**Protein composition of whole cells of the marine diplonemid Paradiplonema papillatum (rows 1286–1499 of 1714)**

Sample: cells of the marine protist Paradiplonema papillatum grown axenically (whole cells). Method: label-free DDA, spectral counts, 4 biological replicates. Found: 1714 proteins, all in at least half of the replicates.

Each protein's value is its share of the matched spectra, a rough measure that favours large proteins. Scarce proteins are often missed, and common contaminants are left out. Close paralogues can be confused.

gene or accession	protein	amount (ppm)	found in
DIPPA_35887.mRNA.1	Polypyrimidine tract-binding protein homolog 3	99	3/4
DIPPA_08492.mRNA.1	Probable nitronate monooxygenase	99	3/4
DIPPA_10892.mRNA.1	Hercynine oxygenase	99	3/4
DIPPA_25421.mRNA.1		99	4/4
DIPPA_04581.mRNA.1	Reticulocyte-binding protein 2 homolog a	98	4/4
DIPPA_05264.mRNA.1	Importin subunit beta-1	98	4/4
DIPPA_35141.mRNA.1	26S protease regulatory subunit 6A homolog	98	4/4
DIPPA_15741.mRNA.1	UPF0613 protein PB24D3.06c	98	4/4
DIPPA_05801.mRNA.1		98	4/4
DIPPA_10861.mRNA.1	hypothetical protein	98	4/4
DIPPA_14687.mRNA.1	hypothetical protein	98	4/4
DIPPA_27285.mRNA.1	Chaperone protein ClpB	98	4/4
DIPPA_34556.mRNA.1	Peptidyl-prolyl cis-trans isomerase slr1251	98	3/4
DIPPA_03059.mRNA.1		98	4/4
DIPPA_05965.mRNA.1	hypothetical protein	98	4/4
DIPPA_29860.mRNA.1	Protein phosphatase 2C	98	4/4
DIPPA_30108.mRNA.1	Transmembrane 9 superfamily member 7	98	4/4
DIPPA_28945.mRNA.1	Actin-related protein 2/3 complex subunit 2	98	3/4
DIPPA_11714.mRNA.1		98	3/4
DIPPA_24732.mRNA.1	Calpain-type cysteine protease DEK1	98	4/4
DIPPA_08904.mRNA.1	Pre-mRNA cleavage factor Im 25 kDa subunit 2	97	3/4
DIPPA_29986.mRNA.1	Kynureninase	97	4/4
DIPPA_16317.mRNA.1	Proteinase R	97	3/4
DIPPA_13610.mRNA.1		97	4/4
DIPPA_32317.mRNA.1	H/ACA ribonucleoprotein complex subunit 1	97	4/4
DIPPA_29233.mRNA.1	hypothetical protein	97	3/4
DIPPA_32030.mRNA.1	60S acidic ribosomal protein P1	97	4/4
DIPPA_16127.mRNA.1	Acetyl-hydrolase	97	4/4
DIPPA_14004.mRNA.1	Polypyrimidine tract-binding protein homolog 3	97	3/4
DIPPA_06855.mRNA.1	ATPase ASNA1 homolog	97	4/4
DIPPA_06249.mRNA.1	Beta-adaptin-like protein C	97	4/4
DIPPA_05219.mRNA.1		97	4/4
DIPPA_19919.mRNA.1	AP-2 complex subunit alpha-2	97	3/4
DIPPA_23194.mRNA.1	Eukaryotic translation initiation factor 5A-3	97	4/4
DIPPA_26148.mRNA.1	L-galactose dehydrogenase	97	4/4
DIPPA_10818.mRNA.1	hypothetical protein	97	3/4
DIPPA_00473.mRNA.1	hypothetical protein	97	3/4
DIPPA_19685.mRNA.1	hypothetical protein	96	2/4
DIPPA_15563.mRNA.1	hypothetical protein	96	2/4
DIPPA_09620.mRNA.1	Vacuolar protein sorting-associated protein 29	96	2/4
DIPPA_13253.mRNA.1	hypothetical protein TM35_000016870	96	2/4
DIPPA_00437.mRNA.1	hypothetical protein	96	2/4
DIPPA_06902.mRNA.1		95	3/4
DIPPA_29202.mRNA.1	succinate dehydrogenase subunit	95	3/4
DIPPA_26281.mRNA.1		95	3/4
DIPPA_19689.mRNA.1	hypothetical protein	94	3/4
DIPPA_70171.mRNA.1	hypothetical protein	94	3/4
DIPPA_05818.mRNA.1	Acyl-coenzyme A oxidase	94	3/4
DIPPA_24875.mRNA.1	reticulon domain protein	94	4/4
DIPPA_02918.mRNA.1	hypothetical protein	94	3/4
DIPPA_35038.mRNA.1	hypothetical protein	94	4/4
DIPPA_11350.mRNA.1	hypothetical protein	94	4/4
DIPPA_09519.mRNA.1	Proteasome subunit beta type-3-A	94	4/4
DIPPA_16119.mRNA.1	hypothetical protein	94	3/4
DIPPA_02937.mRNA.1	hypothetical protein	94	4/4
DIPPA_23381.mRNA.1	hypothetical protein	94	3/4
DIPPA_20080.mRNA.1	hypothetical protein	94	4/4
DIPPA_20806.mRNA.1	Glycylpeptide N-tetradecanoyltransferase 1	94	4/4
DIPPA_05735.mRNA.1	Ubiquitin carboxyl-terminal hydrolase	94	4/4
DIPPA_03129.mRNA.1	Monothiol glutaredoxin-5 mitochondrial	94	3/4
DIPPA_28186.mRNA.1	hypothetical protein	94	4/4
DIPPA_35957.mRNA.1	hypothetical protein	94	4/4
DIPPA_07422.mRNA.1	ATP phosphoribosyltransferase	94	4/4
DIPPA_23438.mRNA.1	hypothetical protein	93	3/4
DIPPA_15216.mRNA.1	26S proteasome non-ATPase regulatory subunit 12	93	4/4
DIPPA_10326.mRNA.1		92	3/4
DIPPA_07484.mRNA.1	26S protease regulatory subunit 8 homolog B	92	2/4
DIPPA_24467.mRNA.1		92	2/4
DIPPA_18127.mRNA.1	Ras-related protein Rab-6	92	3/4
DIPPA_16270.mRNA.1	Alpha-L-arabinofuranosidase 1	92	4/4
DIPPA_02820.mRNA.1	HVA22/TB2/DP1 family protein putative	89	4/4
DIPPA_08009.mRNA.1	Serine/threonine-protein phosphatase 4 regulatory subunit 2	89	3/4
DIPPA_23344.mRNA.1	putative cytochrome c oxidase subunit VI	89	3/4
DIPPA_20475.mRNA.1	hypothetical protein	89	3/4
DIPPA_20601.mRNA.1	Cysteine proteinase B	89	3/4
DIPPA_20823.mRNA.1	Protein CLP1 homolog	89	4/4
DIPPA_33651.mRNA.1	DEAD-box ATP-dependent RNA helicase 25	89	4/4
DIPPA_32051.mRNA.1	60S acidic ribosomal protein P1	89	3/4
DIPPA_32399.mRNA.1	hypothetical protein	87	3/4
DIPPA_08526.mRNA.1	Prolyl carboxy peptidase like protein 5	87	3/4
DIPPA_35946.mRNA.1	Mitochondrial phosphate carrier protein 3 mitochondrial	87	3/4
TR23050__c1_g1_i1__m.2617	#MITO 2 Predotar,TargetP #PFAM - #BLASTP_UNIREF90 -	87	4/4
DIPPA_01069.mRNA.1	hypothetical protein	87	4/4
DIPPA_29508.mRNA.1	Glutamate decarboxylase	87	4/4
DIPPA_09911.mRNA.1	U3 small nucleolar RNA-associated protein 21 homolog	87	4/4
DIPPA_04068.mRNA.1	hypothetical protein	87	3/4
DIPPA_15207.mRNA.1	Shaggy-related protein kinase epsilon	87	3/4
DIPPA_16703.mRNA.1	UPF0073 inner membrane protein YqfA	87	4/4
DIPPA_31739.mRNA.1	Autophagy-related protein 8	87	3/4
DIPPA_12565.mRNA.1	Protein PyrBI	87	3/4
DIPPA_09000.mRNA.1	L-lactate dehydrogenase	87	4/4
DIPPA_02567.mRNA.1	60S ribosomal protein L26-2	87	4/4
DIPPA_00841.mRNA.1		87	3/4
DIPPA_07325.mRNA.1	Putative mitochondrial carnitine O-acetyltransferase	87	3/4
DIPPA_16081.mRNA.1		86	4/4
DIPPA_02798.mRNA.1	hypothetical protein	86	4/4
DIPPA_20909.mRNA.1	Methylcrotonoyl-CoA carboxylase subunit alpha mitochondrial	86	3/4
DIPPA_32070.mRNA.1	Tyrocidine synthase 3	86	4/4
DIPPA_08161.mRNA.1	Kinesin-like protein KIN-1	86	4/4
DIPPA_00771.mRNA.1		85	3/4
DIPPA_11289.mRNA.1		85	3/4
DIPPA_17675.mRNA.1	hypothetical protein TM35_000312300	85	3/4
DIPPA_16193.mRNA.1	Gamma carbonic anhydrase 1 mitochondrial	83	2/4
DIPPA_04587.mRNA.1	Tripeptidyl-peptidase sed2	83	2/4
DIPPA_00897.mRNA.1		76	2/4
DIPPA_08987.mRNA.1	hypothetical protein	76	2/4
DIPPA_20880.mRNA.1	hypothetical protein	76	2/4
TR129190__c0_g1_i1__m.31034		76	2/4
DIPPA_05331.mRNA.1	ABC transporter D family member 2	76	2/4
DIPPA_13667.mRNA.1		74	4/4
DIPPA_21415.mRNA.1	Homoaconitase mitochondrial	74	4/4
DIPPA_21439.mRNA.1	Protein couch potato	74	3/4
DIPPA_23876.mRNA.1	hypothetical protein	74	4/4
DIPPA_21587.mRNA.1	U1 small nuclear ribonucleoprotein 70 kDa	74	4/4
DIPPA_08936.mRNA.1	4-methylaminobutanoate oxidase (formaldehyde-forming)	74	3/4
DIPPA_16746.mRNA.1	GDP-mannose 3 5-epimerase	74	3/4
DIPPA_04189.mRNA.1	Protein SEY1	73	3/4
DIPPA_02969.mRNA.1	nicotinamide phosphoribosyltransferase	73	3/4
DIPPA_31807.mRNA.1	Narbonolide/10-deoxymethynolide synthase PikA2 modules 3 and 4	73	3/4
DIPPA_09080.mRNA.1		73	3/4
DIPPA_15389.mRNA.1	3-hydroxy-5-methyl-1-naphthoate 3-O-methyltransferase	73	3/4
DIPPA_70103.mRNA.1	hypothetical protein	73	3/4
DIPPA_05098.mRNA.1	hypothetical protein	73	3/4
DIPPA_08845.mRNA.1		73	3/4
DIPPA_14427.mRNA.1	UPF0585 protein CG18661	73	3/4
DIPPA_25244.mRNA.1	Protein disulfide-isomerase like 2-1	73	4/4
DIPPA_07656.mRNA.1	hypothetical protein ACA1_215700	72	2/4
DIPPA_31237.mRNA.1	hypothetical protein	71	4/4
DIPPA_00254.mRNA.1	hypothetical protein	71	3/4
DIPPA_09664.mRNA.1		71	3/4
DIPPA_23019.mRNA.1	Glutathione S-transferase 1 isoform C	71	3/4
DIPPA_20456.mRNA.1	hypothetical protein	71	4/4
DIPPA_70163.mRNA.1	hypothetical protein	71	4/4
DIPPA_24841.mRNA.1	40S ribosomal protein S19-1	71	3/4
DIPPA_25878.mRNA.1	Leishmanolysin homolog	71	4/4
DIPPA_17752.mRNA.1	Probable 3-mercaptopyruvate sulfurtransferase	71	4/4
DIPPA_06160.mRNA.1	Pectin acetylesterase 3	71	3/4
DIPPA_33557.mRNA.1		71	3/4
DIPPA_26030.mRNA.1	ABC transporter G family member 7	71	3/4
DIPPA_01660.mRNA.1		71	4/4
DIPPA_07311.mRNA.1	hypothetical protein	71	3/4
DIPPA_03958.mRNA.1	Transmembrane 9 superfamily member 7	71	3/4
DIPPA_24054.mRNA.1	Developmentally-regulated GTP-binding protein 2 homolog	71	3/4
DIPPA_23427.mRNA.1	N-terminal acetyltransferase A complex catalytic subunit ard1	71	3/4
DIPPA_04402.mRNA.1		71	3/4
DIPPA_18126.mRNA.1	hypothetical protein	71	3/4
DIPPA_24697.mRNA.1		71	3/4
DIPPA_24970.mRNA.1	Eukaryotic translation initiation factor 5B	71	3/4
DIPPA_13492.mRNA.1	Peptidyl-prolyl cis-trans isomerase	70	3/4
DIPPA_21956.mRNA.1	hypothetical protein	70	4/4
DIPPA_15224.mRNA.1	Pumilio homolog 5	70	3/4
DIPPA_28418.mRNA.1	Cysteine synthase	70	4/4
DIPPA_18216.mRNA.1	hypothetical protein DQ04_01101110	70	3/4
DIPPA_30154.mRNA.1	Protein transport protein SEC23	70	4/4
DIPPA_11013.mRNA.1	hypothetical protein	69	2/4
DIPPA_15189.mRNA.1		69	2/4
DIPPA_31036.mRNA.1	Coatomer subunit epsilon-1	69	2/4
DIPPA_18244.mRNA.1	Serine/threonine-protein phosphatase 2A regulatory subunit pppA	69	2/4
DIPPA_09991.mRNA.1	Uncharacterized protein C2F7.02c	69	2/4
DIPPA_01842.mRNA.1	Probable leucine aminopeptidase MCYG_03459	69	2/4
DIPPA_12744.mRNA.1	hypothetical protein	69	3/4
DIPPA_03650.mRNA.1		69	3/4
DIPPA_27082.mRNA.1	LAG1 longevity assurance homolog 2	69	3/4
DIPPA_31664.mRNA.1	Methyltransferase-like protein 13	69	3/4
DIPPA_28092.mRNA.1	hypothetical protein	67	3/4
DIPPA_01785.mRNA.1	hypothetical protein	67	3/4
DIPPA_06187.mRNA.1	Oxygen-dependent coproporphyrinogen-III oxidase	67	3/4
DIPPA_34914.mRNA.1	hypothetical protein TraAM80_07134	67	3/4
DIPPA_22186.mRNA.1	Actin-related protein 3	67	3/4
DIPPA_26592.mRNA.1	hypothetical protein	66	4/4
DIPPA_29987.mRNA.1	GTP-binding protein yptV3	66	4/4
DIPPA_11841.mRNA.1	hypothetical protein GUITHDRAFT_102302	66	3/4
DIPPA_14725.mRNA.1	Putative sugar phosphate isomerase RF_0486	66	4/4
DIPPA_06165.mRNA.1	Putative proline--tRNA ligase C19C7.06	66	3/4
DIPPA_33550.mRNA.1	Protein LSM12	66	3/4
DIPPA_02440.mRNA.1		66	3/4
DIPPA_22926.mRNA.1	DnaJ homolog subfamily C member 3 homolog	66	4/4
DIPPA_08542.mRNA.1	Hypoxanthine-guanine phosphoribosyltransferase	66	4/4
DIPPA_22794.mRNA.1	Dynein assembly factor with WDR repeat domains 1	66	4/4
DIPPA_21525.mRNA.1	hypothetical protein	66	3/4
DIPPA_20816.mRNA.1	Probable protein phosphatase 2C T23F11.1	66	3/4
DIPPA_12562.mRNA.1	Polyadenylate-binding protein RBP45	66	3/4
DIPPA_16854.mRNA.1		66	3/4
DIPPA_25172.mRNA.1		65	3/4
DIPPA_33120.mRNA.1	Probable trans-2-enoyl-CoA reductase mitochondrial	65	3/4
DIPPA_01973.mRNA.1	Na(+)/H(+) antiporter NhaA 2	65	3/4
DIPPA_31538.mRNA.2		65	3/4
DIPPA_14938.mRNA.1	Glucosamine-6-phosphate deaminase	65	3/4
DIPPA_28325.mRNA.1	RuvB-like helicase 1	65	4/4
DIPPA_06829.mRNA.1		65	3/4
DIPPA_22940.mRNA.1	hypothetical protein	65	3/4
DIPPA_19138.mRNA.1	General negative regulator of transcription subunit 1	65	3/4
DIPPA_16627.mRNA.1	Tectonin beta-propeller repeat-containing protein	65	4/4
DIPPA_23254.mRNA.1		65	3/4
DIPPA_20079.mRNA.1		64	3/4
DIPPA_64997.mRNA.1		64	3/4
DIPPA_00968.mRNA.1	Ubiquitin thioesterase OTU1	64	3/4
DIPPA_25401.mRNA.1	Probable splicing factor 3B subunit 3	64	3/4
DIPPA_21346.mRNA.1	Purple acid phosphatase 17	64	3/4
DIPPA_35274.mRNA.1	calmodulin-like protein containing EF hand domain	64	3/4
DIPPA_55979.mRNA.1		64	3/4
TR116486__c0_g1_i1__m.26999	#MITO 0 #PFAM 5 x PF13432.1 TPR_16 Tetratricopeptide repeat	62	2/4
DIPPA_16195.mRNA.1	hypothetical protein	62	2/4
DIPPA_21827.mRNA.1	Mannose-P-dolichol utilization defect 1 protein homolog 1	62	2/4
DIPPA_17508.mRNA.1		50	2/4
DIPPA_05136.mRNA.1	Para-nitrobenzyl esterase	50	2/4
DIPPA_03618.mRNA.1	Probable acrylyl-CoA reductase AcuI	50	2/4
DIPPA_09501.mRNA.1	hypothetical protein	50	2/4
DIPPA_00069.mRNA.1		50	2/4
DIPPA_07731.mRNA.1	Microtubule-associated protein P320	50	2/4
DIPPA_03707.mRNA.1	hypothetical protein	50	2/4
DIPPA_06182.mRNA.1	Pectin acetylesterase 9	50	2/4
DIPPA_14542.mRNA.1	N-glycosidase YbiA	50	2/4
DIPPA_25624.mRNA.1		50	2/4